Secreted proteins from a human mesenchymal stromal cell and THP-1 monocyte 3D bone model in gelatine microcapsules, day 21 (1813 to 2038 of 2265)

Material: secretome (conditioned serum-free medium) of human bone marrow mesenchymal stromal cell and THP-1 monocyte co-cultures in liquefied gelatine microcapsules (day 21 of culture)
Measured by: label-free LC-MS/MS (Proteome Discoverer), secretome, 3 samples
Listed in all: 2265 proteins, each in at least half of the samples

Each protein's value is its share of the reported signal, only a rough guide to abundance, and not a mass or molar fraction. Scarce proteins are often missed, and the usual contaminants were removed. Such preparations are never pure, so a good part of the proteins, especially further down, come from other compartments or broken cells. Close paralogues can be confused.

1813. TXNRD2: 3.8 ppm, found in 2 of 3, annotated in: mitochondrion
1814. ELOC: 3.8 ppm, found in 2 of 3, annotated in: nucleus
1815. ACAA2: 3.7 ppm, found in 2 of 3, annotated in: mitochondrion
1816. HMOX1: 3.7 ppm, found in 2 of 3, annotated in: endoplasmic reticulum
1817. CD99L2: 3.7 ppm, found in 2 of 3, annotated in: cell membrane and cell junction
1818. HMCN1: 3.7 ppm, found in 2 of 3, annotated in: secreted and extracellular space
1819. SMARCA2: 3.7 ppm, found in 2 of 3, annotated in: nucleus
1820. OAT: 3.7 ppm, found in 2 of 3, annotated in: mitochondrion
1821. REEP5: 3.7 ppm, found in 2 of 3, annotated in: endoplasmic reticulum and sarcoplasmic reticulum membrane
1822. MARCKSL1: 3.7 ppm, found in 2 of 3, annotated in: cytoplasm and cytoskeleton
1823. GNAS: 3.7 ppm, found in 2 of 3, annotated in: cell membrane and apical cell membrane
1824. FXR1: 3.7 ppm, found in 2 of 3, annotated in: cytoplasm and cytoplasmic ribonucleoprotein granule
1825. MORF4L2: 3.7 ppm, found in 2 of 3, annotated in: nucleus
1826. RAD21: 3.6 ppm, found in 2 of 3, annotated in: nucleus and chromosome
1827. IGF2BP2: 3.6 ppm, found in 2 of 3, annotated in: nucleus and cytoplasm
1828. APPL1: 3.6 ppm, found in 2 of 3, annotated in: early endosome membrane and nucleus
1829. SAP30BP: 3.6 ppm, found in 2 of 3, annotated in: nucleus
1830. MIA3: 3.6 ppm, found in 2 of 3, annotated in: endoplasmic reticulum
1831. RNASE4: 3.6 ppm, annotated in: secreted
1832. QPCT: 3.6 ppm, found in 2 of 3, annotated in: secreted
1833. SEMA4A: 3.6 ppm, found in 2 of 3, annotated in: cell membrane
1834. DERA: 3.5 ppm, found in 2 of 3, annotated in: cytoplasm and cytoplasmic granule
1835. NT5C2: 3.5 ppm, found in 2 of 3, annotated in: cytoplasm and cytosol
1836. ARHGAP30: 3.5 ppm, found in 2 of 3, annotated in: cytoplasmic vesicle
1837. RAB6A: 3.5 ppm, found in 2 of 3, annotated in: Golgi and cytoplasmic vesicle
1838. HTRA2: 3.5 ppm, found in 2 of 3, annotated in: mitochondrion and endoplasmic reticulum
1839. CACNA2D1: 3.5 ppm, annotated in: membrane and cell membrane
1840. PARVA: 3.5 ppm, found in 2 of 3, annotated in: cell junction and focal adhesion
1841. ACYP2: 3.5 ppm, found in 2 of 3
1842. HAAO: 3.4 ppm, found in 2 of 3, annotated in: cytoplasm and cytosol
1843. MGAT2: 3.4 ppm, found in 2 of 3, annotated in: Golgi
1844. SCLY: 3.4 ppm, found in 2 of 3, annotated in: cytoplasm and cytosol
1845. TRA2B: 3.4 ppm, found in 2 of 3, annotated in: nucleus
1846. MTAP: 3.4 ppm, found in 2 of 3, annotated in: cytoplasm and nucleus
1847. TGFB1: 3.4 ppm, found in 2 of 3, annotated in: secreted and extracellular space
1848. MPI: 3.4 ppm, found in 2 of 3, annotated in: cytoplasm
1849. ADGRE5: 3.4 ppm, found in 2 of 3, annotated in: cell membrane and secreted
1850. PLAA: 3.4 ppm, found in 2 of 3, annotated in: nucleus and cytoplasm
1851. SSR1: 3.4 ppm, annotated in: endoplasmic reticulum
1852. ATP5PD: 3.3 ppm, found in 2 of 3, annotated in: mitochondrion
1853. LSP1: 3.3 ppm, found in 2 of 3, annotated in: cell membrane
1854. RAP1GDS1: 3.3 ppm, found in 2 of 3, annotated in: cytoplasm and cytosol
1855. ADI1: 3.3 ppm, found in 2 of 3, annotated in: cytoplasm and nucleus
1856. NOP58: 3.3 ppm, found in 2 of 3, annotated in: nucleus and nucleolus
1857. LTBP4: 3.3 ppm, annotated in: secreted and extracellular space
1858. LSM7: 3.3 ppm, found in 2 of 3, annotated in: nucleus
1859. LYN: 3.3 ppm, found in 2 of 3, annotated in: cell membrane and nucleus
1860. HSD17B12: 3.3 ppm, found in 2 of 3, annotated in: endoplasmic reticulum
1861. MFAP5: 3.3 ppm, found in 2 of 3, annotated in: secreted and extracellular space
1862. ADA: 3.3 ppm, found in 2 of 3, annotated in: cell membrane and cell junction
1863. EGFR: 3.3 ppm, annotated in: cell membrane and endoplasmic reticulum
1864. SELPLG: 3.3 ppm, found in 2 of 3, annotated in: membrane
1865. GPSM3: 3.3 ppm, found in 2 of 3, annotated in: cytoplasm
1866. COPS4: 3.2 ppm, found in 2 of 3, annotated in: cytoplasm and nucleus
1867. SMARCD2: 3.2 ppm, found in 2 of 3, annotated in: nucleus
1868. CRYZL1: 3.2 ppm, found in 2 of 3, annotated in: early endosome
1869. LCP2: 3.2 ppm, found in 2 of 3, annotated in: cytoplasm
1870. ZC3HAV1: 3.2 ppm, found in 2 of 3, annotated in: cytoplasm and nucleus
1871. OTUD6B: 3.2 ppm, found in 2 of 3
1872. STOM: 3.2 ppm, found in 2 of 3, annotated in: cell membrane and cytoplasm
1873. PIN1: 3.2 ppm, found in 2 of 3, annotated in: nucleus and cytoplasm
1874. DLG1: 3.2 ppm, found in 2 of 3, annotated in: cell membrane and basolateral cell membrane
1875. PHIP: 3.2 ppm, found in 2 of 3, annotated in: nucleus
1876. SLIRP: 3.2 ppm, found in 2 of 3, annotated in: mitochondrion and nucleus
1877. BCL2L13: 3.2 ppm, found in 2 of 3, annotated in: mitochondrion and nucleus
1878. C2: 3.2 ppm, found in 2 of 3, annotated in: secreted and cell surface
1879. PAF1: 3.2 ppm, found in 2 of 3, annotated in: nucleus
1880. CD9: 3.2 ppm, found in 2 of 3, annotated in: cell membrane and membrane
1881. IL16: 3.2 ppm, found in 2 of 3, annotated in: secreted and cytoplasm
1882. LNPEP: 3.1 ppm, found in 2 of 3, annotated in: cell membrane and secreted
1883. NAA50: 3.1 ppm, found in 2 of 3, annotated in: cytoplasm and nucleus
1884. CHMP2A: 3.1 ppm, found in 2 of 3, annotated in: late endosome membrane and nucleus
1885. IL1RN: 3.1 ppm, found in 2 of 3, annotated in: secreted and cytoplasm
1886. POLR1G: 3.1 ppm, found in 2 of 3, annotated in: nucleus and nucleolus
1887. GPX4: 3.1 ppm, found in 2 of 3, annotated in: mitochondrion and cytoplasm
1888. CDCP1: 3.1 ppm, found in 2 of 3, annotated in: cell membrane and secreted
1889. SELENBP1: 3.1 ppm, found in 2 of 3, annotated in: nucleus and cytoplasm
1890. BCCIP: 3.1 ppm, found in 2 of 3, annotated in: nucleus and cytoplasm
1891. CHMP1B: 3.1 ppm, found in 2 of 3, annotated in: cytoplasm and cytosol
1892. MCAM: 3.1 ppm, found in 2 of 3, annotated in: membrane
1893. MOSPD2: 3.1 ppm, found in 2 of 3, annotated in: endoplasmic reticulum
1894. OXSR1: 3.1 ppm, annotated in: cytoplasm
1895. RAB35: 3 ppm, found in 2 of 3, annotated in: cell membrane and membrane
1896. PXK: 3 ppm, found in 2 of 3, annotated in: cytoplasm and cell membrane
1897. NECTIN2: 3 ppm, found in 2 of 3, annotated in: cell membrane
1898. SKIC8: 3 ppm, found in 2 of 3, annotated in: nucleus and cytoplasm
1899. CPSF3: 3 ppm, found in 2 of 3, annotated in: nucleus
1900. SAFB2: 3 ppm, found in 2 of 3, annotated in: cytoplasm and nucleus
1901. PLPBP: 3 ppm, found in 2 of 3
1902. ROBO1: 3 ppm, annotated in: cell membrane and cell projection
1903. CHLSN: 3 ppm, found in 2 of 3, annotated in: secreted
1904. AASDHPPT: 3 ppm, found in 2 of 3, annotated in: cytoplasm and cytosol
1905. NUDT9: 3 ppm, found in 2 of 3, annotated in: mitochondrion
1906. DNAJB1: 2.9 ppm, found in 2 of 3, annotated in: cytoplasm and nucleus
1907. ATP5F1C: 2.9 ppm, found in 2 of 3, annotated in: mitochondrion
1908. GALNS: 2.9 ppm, found in 2 of 3, annotated in: lysosome
1909. PML: 2.9 ppm, found in 2 of 3, annotated in: nucleus and nucleoplasm
1910. TWSG1: 2.9 ppm, found in 2 of 3, annotated in: secreted
1911. U2AF1: 2.9 ppm, found in 2 of 3, annotated in: nucleus
1912. TRAP1: 2.9 ppm, found in 2 of 3, annotated in: mitochondrion
1913. RCOR1: 2.9 ppm, found in 2 of 3, annotated in: nucleus
1914. ENSEMBL:ENSBTAP00000011227 – (Bos taurus) 15 kDa protein: 2.9 ppm, found in 2 of 3
1915. SUPT6H: 2.9 ppm, found in 2 of 3, annotated in: nucleus
1916. INF2: 2.9 ppm, found in 2 of 3, annotated in: cytoplasm and perinuclear region
1917. XPOT: 2.9 ppm, found in 2 of 3, annotated in: nucleus and cytoplasm
1918. LEO1: 2.9 ppm, found in 2 of 3, annotated in: nucleus
1919. RNF213: 2.9 ppm, found in 2 of 3, annotated in: cytoplasm and cytosol
1920. BRCC3: 2.9 ppm, found in 2 of 3, annotated in: nucleus and cytoplasm
1921. CSPG4: 2.9 ppm, found in 2 of 3, annotated in: cell membrane and apical cell membrane
1922. HBS1L: 2.9 ppm, found in 2 of 3, annotated in: cytoplasm
1923. ADGRL2: 2.9 ppm, found in 2 of 3, annotated in: postsynaptic cell membrane
1924. ARPIN: 2.8 ppm, found in 2 of 3, annotated in: cell projection and lamellipodium
1925. ADNP: 2.8 ppm, found in 2 of 3, annotated in: nucleus and chromosome
1926. XRCC4: 2.8 ppm, found in 2 of 3, annotated in: nucleus and chromosome
1927. GNPDA2: 2.8 ppm, found in 2 of 3, annotated in: cytoplasm
1928. ARHGEF7: 2.8 ppm, found in 2 of 3, annotated in: cell junction and focal adhesion
1929. SPON1: 2.8 ppm, found in 2 of 3, annotated in: secreted and extracellular space
1930. FARSA: 2.8 ppm, found in 2 of 3, annotated in: cytoplasm
1931. XPO7: 2.8 ppm, found in 2 of 3, annotated in: cytoplasm and nucleus
1932. ARG1: 2.8 ppm, annotated in: cytoplasm and cytoplasmic granule
1933. LARP1: 2.8 ppm, found in 2 of 3, annotated in: cytoplasm and cytoplasmic granule
1934. COL7A1: 2.8 ppm, found in 2 of 3, annotated in: secreted and extracellular space
1935. MGAT1: 2.8 ppm, found in 2 of 3, annotated in: Golgi and cytoplasm
1936. TMED8: 2.7 ppm, found in 2 of 3
1937. RPL37: 2.7 ppm, found in 2 of 3, annotated in: cytoplasm
1938. SLC39A14: 2.7 ppm, found in 2 of 3, annotated in: cell membrane and apical cell membrane
1939. FHL3: 2.7 ppm, found in 2 of 3, annotated in: nucleus and cytoplasm
1940. WDHD1: 2.7 ppm, found in 2 of 3, annotated in: nucleus and nucleoplasm
1941. PPP6R3: 2.7 ppm, found in 2 of 3, annotated in: cytoplasm and nucleus
1942. KPNA5: 2.7 ppm, found in 2 of 3, annotated in: cytoplasm
1943. DDX5: 2.7 ppm, found in 2 of 3, annotated in: nucleus and nucleolus
1944. CDH13: 2.7 ppm, found in 2 of 3, annotated in: cell membrane and cytoplasm
1945. EXT2: 2.6 ppm, found in 2 of 3, annotated in: Golgi and endoplasmic reticulum
1946. NHP2: 2.6 ppm, annotated in: nucleus and nucleolus
1947. POLR2D: 2.6 ppm, found in 2 of 3, annotated in: nucleus
1948. GALNT7: 2.6 ppm, found in 2 of 3, annotated in: Golgi
1949. RBMXL1: 2.6 ppm, found in 2 of 3, annotated in: nucleus
1950. SNX1: 2.6 ppm, found in 2 of 3, annotated in: endosome membrane and Golgi
1951. CBS: 2.6 ppm, found in 2 of 3, annotated in: cytoplasm and nucleus
1952. CEP43: 2.6 ppm, found in 2 of 3, annotated in: cytoplasm and cytoskeleton
1953. GALNT10: 2.6 ppm, found in 2 of 3, annotated in: Golgi
1954. PROCR: 2.6 ppm, annotated in: membrane
1955. PPP6R1: 2.6 ppm, found in 2 of 3, annotated in: cytoplasm
1956. SSR4: 2.6 ppm, found in 2 of 3, annotated in: endoplasmic reticulum
1957. GPHN: 2.5 ppm, found in 2 of 3, annotated in: postsynaptic cell membrane and cell membrane
1958. ME2: 2.5 ppm, found in 2 of 3, annotated in: mitochondrion
1959. CUL2: 2.5 ppm, found in 2 of 3, annotated in: nucleus
1960. PIK3R1: 2.5 ppm, found in 2 of 3
1961. LRRFIP2: 2.5 ppm, found in 2 of 3
1962. PPP1R8: 2.5 ppm, found in 2 of 3, annotated in: nucleus and cytoplasm
1963. DRG1: 2.5 ppm, found in 2 of 3, annotated in: nucleus and cytoplasm
1964. CLIP1: 2.5 ppm, annotated in: cytoplasm and cytoskeleton
1965. SNRPC: 2.5 ppm, found in 2 of 3, annotated in: nucleus
1966. MOB4: 2.5 ppm, found in 2 of 3, annotated in: cytoplasm and perinuclear region
1967. DPP9: 2.5 ppm, found in 2 of 3, annotated in: cytoplasm and cytosol
1968. IARS2: 2.4 ppm, found in 2 of 3, annotated in: mitochondrion
1969. IMPA2: 2.4 ppm, found in 2 of 3, annotated in: cytoplasm
1970. DPF2: 2.4 ppm, found in 2 of 3, annotated in: nucleus and cytoplasm
1971. HM13: 2.4 ppm, found in 2 of 3, annotated in: endoplasmic reticulum and membrane
1972. CAV1: 2.4 ppm, annotated in: Golgi and cell membrane
1973. THOC3: 2.4 ppm, found in 2 of 3, annotated in: nucleus
1974. GNAI3: 2.4 ppm, found in 2 of 3, annotated in: cytoplasm and cell membrane
1975. AP3M1: 2.4 ppm, found in 2 of 3, annotated in: Golgi and cytoplasmic vesicle membrane
1976. PPM1A: 2.4 ppm, found in 2 of 3, annotated in: nucleus and cytoplasm
1977. MBNL1: 2.3 ppm, found in 2 of 3, annotated in: nucleus and cytoplasm
1978. DNM2: 2.3 ppm, found in 2 of 3, annotated in: cytoplasm and cytoskeleton
1979. TLE4: 2.3 ppm, found in 2 of 3, annotated in: nucleus
1980. PPIL1: 2.3 ppm, found in 2 of 3, annotated in: nucleus
1981. RECK: 2.3 ppm, found in 2 of 3, annotated in: cell membrane
1982. STX4: 2.3 ppm, found in 2 of 3, annotated in: cell membrane and cell projection
1983. GNB4: 2.3 ppm, found in 2 of 3
1984. RBBP6: 2.3 ppm, found in 2 of 3, annotated in: nucleus and nucleolus
1985. MPP1: 2.3 ppm, found in 2 of 3, annotated in: cell membrane and cell projection
1986. MGAT5: 2.3 ppm, found in 2 of 3, annotated in: Golgi and secreted
1987. TATDN1: 2.3 ppm, found in 2 of 3, annotated in: nucleus
1988. SEC63: 2.3 ppm, found in 2 of 3, annotated in: endoplasmic reticulum
1989. SMNDC1: 2.3 ppm, found in 2 of 3, annotated in: nucleus and cajal body
1990. PTPN1: 2.3 ppm, found in 2 of 3, annotated in: endoplasmic reticulum
1991. RPIA: 2.3 ppm, found in 2 of 3
1992. SLC2A14: 2.3 ppm, found in 2 of 3, annotated in: cell membrane
1993. MYO1C: 2.2 ppm, found in 2 of 3, annotated in: cytoplasm and nucleus
1994. VDAC3: 2.2 ppm, found in 2 of 3, annotated in: mitochondrion and membrane
1995. CSK: 2.2 ppm, found in 2 of 3, annotated in: cytoplasm and cell membrane
1996. CP: 2.2 ppm, found in 2 of 3, annotated in: secreted
1997. ATL3: 2.2 ppm, found in 2 of 3, annotated in: endoplasmic reticulum
1998. TSG101: 2.2 ppm, found in 2 of 3, annotated in: cytoplasm and early endosome membrane
1999. C1QTNF3: 2.2 ppm, found in 2 of 3, annotated in: secreted
2000. EIF4E2: 2.2 ppm, found in 2 of 3, annotated in: cytoplasm and p-body
2001. NFASC: 2.2 ppm, found in 2 of 3, annotated in: cell membrane and cell junction
2002. SMC1A: 2.2 ppm, found in 2 of 3, annotated in: nucleus and chromosome
2003. THOC1: 2.2 ppm, found in 2 of 3, annotated in: nucleus and nucleoplasm
2004. SEL1L: 2.1 ppm, found in 2 of 3, annotated in: endoplasmic reticulum
2005. OPLAH: 2.1 ppm, found in 2 of 3, annotated in: cytoplasm and cytosol
2006. S100A16: 2.1 ppm, found in 2 of 3, annotated in: nucleus and nucleolus
2007. PPAT: 2.1 ppm, found in 2 of 3
2008. NRBP1: 2.1 ppm, found in 2 of 3, annotated in: cytoplasm and cell cortex
2009. MYCBP: 2.1 ppm, found in 2 of 3, annotated in: cytoplasm and nucleus
2010. NUDT2: 2.1 ppm, found in 2 of 3
2011. PIGO: 2.1 ppm, found in 2 of 3, annotated in: endoplasmic reticulum
2012. SCPEP1: 2.1 ppm, found in 2 of 3, annotated in: secreted
2013. CASP4: 2.1 ppm, found in 2 of 3, annotated in: cytoplasm and cytosol
2014. ATRN: 2.1 ppm, found in 2 of 3, annotated in: cell membrane and secreted
2015. CPA4: 2.1 ppm, found in 2 of 3, annotated in: secreted
2016. IRF3: 2 ppm, found in 2 of 3, annotated in: cytoplasm and nucleus
2017. CTCF: 2 ppm, found in 2 of 3, annotated in: nucleus and nucleoplasm
2018. SEC61A1: 2 ppm, found in 2 of 3, annotated in: endoplasmic reticulum
2019. ARL3: 2 ppm, found in 2 of 3, annotated in: Golgi and cytoplasm
2020. TP53BP1: 2 ppm, found in 2 of 3, annotated in: nucleus and chromosome
2021. RAB5B: 2 ppm, found in 2 of 3, annotated in: cell membrane and early endosome membrane
2022. NPC1: 2 ppm, found in 2 of 3, annotated in: late endosome membrane and lysosome
2023. THBS3: 2 ppm, found in 2 of 3
2024. SCRIB: 2 ppm, found in 2 of 3, annotated in: cell membrane and cell junction
2025. NEU1: 2 ppm, found in 2 of 3, annotated in: lysosome and cell membrane
2026. FAT1: 2 ppm, found in 2 of 3, annotated in: cell membrane and nucleus
2027. MCEMP1: 2 ppm, found in 2 of 3, annotated in: membrane
2028. CARM1: 2 ppm, found in 2 of 3, annotated in: nucleus and cytoplasm
2029. MAN1B1: 2 ppm, found in 2 of 3, annotated in: endoplasmic reticulum
2030. STXBP3: 2 ppm, found in 2 of 3, annotated in: cytoplasm and cytosol
2031. RALB: 2 ppm, found in 2 of 3, annotated in: cell membrane and midbody
2032. SNX9: 1.9 ppm, found in 2 of 3, annotated in: cytoplasmic vesicle membrane and cell membrane
2033. STK10: 1.9 ppm, found in 2 of 3, annotated in: cell membrane
2034. ZC3H11A: 1.9 ppm, found in 2 of 3, annotated in: nucleus
2035. SPTLC1: 1.9 ppm, found in 2 of 3, annotated in: endoplasmic reticulum
2036. SAP18: 1.9 ppm, found in 2 of 3, annotated in: nucleus and cytoplasm
2037. TKFC: 1.9 ppm, found in 2 of 3
2038. PTPN7: 1.9 ppm, found in 2 of 3, annotated in: cytoplasm and cytoskeleton